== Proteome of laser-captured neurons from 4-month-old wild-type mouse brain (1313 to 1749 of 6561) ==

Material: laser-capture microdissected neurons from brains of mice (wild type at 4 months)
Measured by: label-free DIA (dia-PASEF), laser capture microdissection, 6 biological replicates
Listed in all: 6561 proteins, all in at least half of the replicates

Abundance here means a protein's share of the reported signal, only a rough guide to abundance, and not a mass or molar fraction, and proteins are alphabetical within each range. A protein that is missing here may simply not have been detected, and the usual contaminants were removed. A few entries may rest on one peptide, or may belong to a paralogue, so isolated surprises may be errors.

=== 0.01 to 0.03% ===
gene_name,protein_id
Aarsd1,Q3THG9
Abce1,P61222
Abhd16a,Q9Z1Q2
Acaa1a,Q921H8
Acadl,P51174
Acin1,Q9JIX8
Aco1,P28271
Acot1,O55137
Actl6a,Q9Z2N8
Adam11,Q9R1V4
Adcy1,O88444
Adcy8,P97490
Adh5,P28474
Adsl,P54822
Agfg1,Q8K2K6
Akr7a2,Q8CG76
Aldh3a2,Q99PH4
Aldh3b1,Q80VQ0
Ank1,Q02357
Anp32b,Q9EST5
Anxa5,P48036
Ap1s1,P61967
Apoa1,Q00623
Appl1,Q8K3H0
Arf6,P62331
Arl1,P61211
Arpin,Q9D0A3
Ass1,P16460
Atad1,Q9D5T0
Atad3a,Q925I1
Atg3,Q9CPX6
Atg9a,Q68FE2
Atic,Q9CWJ9
Atp5if1,O35143
Atp6v1g2,Q9WTT4
Avl9,Q80U56
B3gat3,P58158
Banf1,O54962
Bcas1,Q80YN3
Bri3bp,Q8BXV2
Brinp1,Q920P3
Bub3,Q9WVA3
Bzw1,Q9CQC6
Bzw2,Q91VK1
C1qa,P98086
C1qb,P14106
C2cd4c,Q5HZI2
Cacna2d3,Q9Z1L5
Cadm4,Q8R464
Camk1d,Q8BW96
Camk4,P08414
Camkv,Q3UHL1
Capn2,O08529
Cask,O70589
Cbx3,P23198
Cck,P09240
Cdc37,Q61081
Cdc42,P60766
Cdc42bpb,Q7TT50
Cdh11,P55288
Celf1,P28659
Cend1,Q9JKC6
Cep170,Q6A065
Cfl2,P45591
Chchd3,Q9CRB9
Chchd6,Q91VN4
Cldn11,Q60771
Clip2,Q9Z0H8
Clstn1,Q9EPL2
Cnot1,Q6ZQ08
Cntnap2,Q9CPW0
Coasy,Q9DBL7
Copa,Q8CIE6
Copb1,Q9JIF7
Cops6,O88545
Coro1b,Q9WUM3
Coro2a,Q8C0P5
Cpd,O89001
Crbn,Q8C7D2
Csl,Q80X68
Csnk1a1,Q8BK63
Csnk2a1,Q60737
Csnk2b,P67871
Ctnna1,P26231
Cttnbp2,B9EJA2
Cul4b,A2A432
Cyb5r3,Q9DCN2
Dap3,Q9ER88
Dctn3,Q9Z0Y1
Dgke,Q9R1C6
Dhodh,O35435
Dhx30,Q99PU8
Dip2b,Q3UH60
Dlg3,Q80TH1
Dlgap2,Q8BJ42
Dlgap3,Q6PFD5
Dnajb1,Q9QYJ3
Dync1li2,Q6PDL0
Echs1,Q8BH95
Ehd1,Q9WVK4
Eif2a,Q8BJW6
Eif2s2,Q99L45
Eif2s3x,Q9Z0N1
Eif3d,O70194
Eif3f,Q9DCH4
Eif3g,Q9Z1D1
Eif4e,P63073
Eif4h,Q9WUK2
Eif5,P59325
Eif5a,P63242
Elp3,Q9CZX0
Emc2,Q9CRD2
Emc3,Q99KI3
Emc4,Q9CZX9
Emc6,Q9CQW0
Eml2,Q7TNG5
Eno3,P21550
Enpp6,Q8BGN3
Ephx2,P34914
Eprs1,Q8CGC7
Eps15l1,Q60902
Erc2,Q6PH08
Ewsr1,Q61545
Exog,Q8C163
Faf2,Q3TDN2
FAM120A,Q6A0A9
Fam131b,E9Q8P8
Fam241b,Q9D882
Fam81a,Q3UXZ6
Farsa,Q8C0C7
Fau,P62862
Fbxo22,Q78JE5
Focad,A2AKG8
Fth1,P09528
Ftl1,P29391
Fubp1,Q91WJ8
Fyttd1,Q91Z49
Gad1,P48318
Gak,Q99KY4
Gapvd1,Q6PAR5
Gclc,P97494
Get4,Q9D1H7
Gga1,Q8R0H9
Ggt7,Q99JP7
Gmfb,Q9CQI3
Gng3,P63216
Golga2,A0A6I8MX07
Gpr37l1,Q99JG2
Gria1,P23818
Gripap1,A2AEW8
Grm4,Q68EF4
Gsn,P13020
Gstm2,P15626
H3c2,P84228
Hacd3,Q8K2C9
Hcn1,O88704
Hcn4,O70507
Hnrnph3,D3YWT1
Hnrnpu,Q8VEK3
Hook3,Q5BKS5
Hpcal1,P62748
Hyou1,Q9JKR6
Ier3ip1,Q9CR20
Igsf21,Q7TNR6
Ilkap,Q8R0F6
Ipo4,Q8VI75
Ipo7,Q9EPL8
Iqsec2,Q5DU25
Isoc2a,P85094
Itpr2,Q9Z329
Itsn1,Q9Z0R4
Ivd,Q9JHI5
Kcna1,P16388
Kcnc2,Q14B80
Kcnd2,Q9Z0V2
Kcnq2,Q9Z351
Kctd12,Q6WVG3
Kif5c,P28738
Kifap3,P70188
Kpna1,Q60960
Kpna4,O35343
Kyat3,Q71RI9
Lclat1,Q3UN02
Lgalsl,Q8VED9
Lman2,Q9DBH5
Lnpep,Q8C129
Lpcat4,Q6NVG1
Lpgat1,Q91YX5
Lrfn4,Q80XU8
Lrrc7,Q80TE7
Lsm12,Q9D0R8
Ly6h,Q9WUC3
Lypla2,Q9WTL7
Lztfl1,Q9JHQ5
Macf1,B1ARU4
Macrod2,Q3UYG8
Magee1,Q6PCZ4
Map1s,Q8C052
Map2k4,P47809
Map7d1,A2AJI1
Mark1,Q8VHJ5
Mark3,A0A1Y7VNZ6
Mat2b,Q99LB6
Mbd4,Mbd4_Q501H
Mbnl2,Q8C181
Mccc1,Q99MR8
Mcts1,Q9DB27
Me1,P06801
Micos13,Q8R404
Mlf2,Q99KX1
Mlycd,Q99J39
Mmut,P16332
Mpc1,P63030
Mpp3,Q6XE40
Mpst,Q99J99
Mrpl21,Q9D1N9
Mrps34,Q9JIK9
mt-Co3,P00416
Mta3,Q924K8
Mtcl3,Q6NZL0
Mtco1,P00397
Mtnd1,P03888
Mtnd5,P03921
Mtpn,P62774
Myadm,O35682
Myo1b,P46735
Naa15,Q80UM3
Naa25,Q8BWZ3
Naca,P70670
Nae1,Q8VBW6
Nagk,Q9QZ08
Nap1l4,Q78ZA7
Nbas,E9Q411
Nck1,Q99M51
Ncoa6,Q9JL19
Ndufa5,Q9CPP6
Ndufab1,Q9CR21
Ndufaf3,Q9JKL4
Ndufb9,Q9CQJ8
Ndufs6,P52503
Nedd4l,Q8CFI0
Nfs1,Q9Z1J3
Nisch,Q80TM9
Nln,Q91YP2
Nmt2,O70311
Nt5dc3,Q3UHB1
Ntrk2,P15209
Nudt21,Q9CQF3
Numa1,E9Q7G0
Obi1,Q8K2Y0
Ogt,Q8CGY8
Osbp,Q3B7Z2
Ostc,Q78XF5
Oxsr1,Q6P9R2
Pabpc4,A3KFU5
Pacsin2,Q9WVE8
Pafah1b2,Q61206
Pcca,Q91ZA3
Pdcd10,Q8VE70
Pdcd6,P12815
Pdcd6ip,Q9WU78
Pde1b,Q01065
Pde4d,E9PVU7
Pdxdc1,Q99K01
Pdxp,P60487
Pea15,Q62048
Pgls,Q9CQ60
Phactr1,Q2M3X8
Pi4k2a,Q2TBE6
Picalm,Q7M6Y3
Pick1,Q62083
Pip5k1c,F8WHW6
Pitpnm1,O35954
Plxna1,P70206
Pmpca,Q9DC61
Ppfia3,P60469
Ppp1r9b,Q6R891
Prkaca,P05132
Prkce,P16054
Prkci,Q62074
Prkcsh,O08795
Prnp,P04925
Psd,Q5DTT2
Psmb3,Q9R1P1
Psmb8,P28063
Psmc2,P46471
Psmc5,P62196
Psmd4,O35226
Psmd7,P26516
Ptpn1,P35821
Ptprs,B0V2N1
Qars1,Q8BML9
Rab11b,P46638
Rab12,P35283
Rab14,Q91V41
Rab21,P35282
Rab27b,Q99P58
Rab3gap1,Q80UJ7
Rabl6,Q5U3K5
Rad23b,P54728
Ranbp2,Q9ERU9
Ranbp9,P69566
Rap1a,P62835
Rap2a,Q80ZJ1
Rapgef2,A0A0A6YWG7
Rbbp7,Q60973
Rbbp9,O88851
Rbfox2,Q8BP71
Rbm14,Q8C2Q3
Rhob,P62746
Rims1,E9PWP6
Rin1,A0A2C9F2A2
Rmdn3,Q3UJU9
Rnmt,Q9D0L8
Rnps1,Q99M28
Rph3a,P47708
Rpl19,P84099
Rpl22,P67984
Rpl29,P47915
Rpl34,Q9D1R9
Rpl35a,O55142
Rpl36a,P83882
Rps15,P62843
Rps20,P60867
Rps27,Q6ZWU9
Rps27l,Q6ZWY3
Rps29,P62274
Rraga,Q80X95
Rsu1,Q01730
Rtcb,Q99LF4
Sarm1,Q6PDS3
Sarnp,Q9D1J3
Sart3,Q9JLI8
Sbf1,Q6ZPE2
Sbno2,Q7TNB8
Scyl2,Q8CFE4
Sdf2l1,Q9ESP1
Sdhd,Q9CXV1
Sec16a,E9QAT4
Serpina1d,Q00897
Serpinb6,Q60854
Sez6l2,Q4V9Z5
Sf3b2,Q3UJB0
Sf3b6,P59708
Sgta,Q8BJU0
Sgtb,Q8VD33
Sh3bgrl3,Q91VW3
Sh3glb1,Q9JK48
Shank1,D3YZU1
Shd,O88834
Shfl,Q8CAK3
Slc25a1,Q8JZU2
Slc25a33,Q3TZX3
Slc27a1,Q60714
Slc30a9,Q5IRJ6
Slc44a1,Q6X893
Slc6a17,Q8BJI1
Slc7a5,Q9Z127
Slitrk5,Q810B7
Slk,O54988
Snph,Q80U23
Snrnp200,Q6P4T2
Snta1,Q61234
Snx12,O70493
Snx4,Q91YJ2
Snx6,Q6P8X1
Sorbs2,Q3UTJ2
Spire1,A0A5H1ZRL1
Sptb,B2RX08
Src,P05480
Srp68,Q8BMA6
Srsf10,Q9R0U0
Stam,P70297
Stard7,Q8R1R3
Stim1,P70302
Stk32c,Q8QZV4
Stoml2,Q99JB2
Strbp,Q91WM1
Strn3,Q9ERG2
Stt3a,P46978
Sub1,P11031
Sumo3,Q9Z172
Syn3,Q8JZP2
Syne1,Q6ZWR6
Syp,Q62277
Taf4b,G5E8Z2
Tango2,P54797
Tbcb,Q9D1E6
Tcp11l1,Q8BTG3
Tecpr1,Q80VP0
Them6,Q80ZW2
Tle4,Q62441
Tlx3,O55144
Tm9sf3,Q9ET30
Tmco1,Q921L3
Tmem126b,Q9D1R1
Tmem167a,Q9CR64
Tmem178b,A0A5F8MQ13
Tmem9b,Q9JJR8
Tmx3,Q8BXZ1
Tomm22,Q9CPQ3
Tomm5,B1AXP6
Tpd52,F8WHQ1
Tpm3,P21107
Tprg1l,Q9DBS2
Trim46,Q7TNM2
Trmt112,Q9DCG9
Ttc9c,Q810A3
Twf2,Q9Z0P5
Txndc17,Q9CQM5
Txnl1,Q8CDN6
U2af2,P26369
U2surp,Q6NV83
Uba3,Q8C878
Ube2o,Q6ZPJ3
Ube3c,Q80U95
Ubxn1,Q922Y1
Uchl5,Q9WUP7
Usp46,P62069
Vcan,Q62059
Vcl,Q64727
Vkorc1l1,Q6TEK5
Vmn2r85,Vmn2r85_T739K
Vmp1,Q99KU0
Vps11,Q91W86
Vps16,Q920Q4
Vps25,Q9CQ80
Vps51,Q3UVL4
Vps52,Q8C754
Wdr13,Q91V09
Wdr47,Q8CGF6
Wipf3,P0C7L0
Ykt6,Ykt6_I108L
Ypel5,P62700
Znf326,O88291
Znf346,Q9R0B7
Znrd2,P56873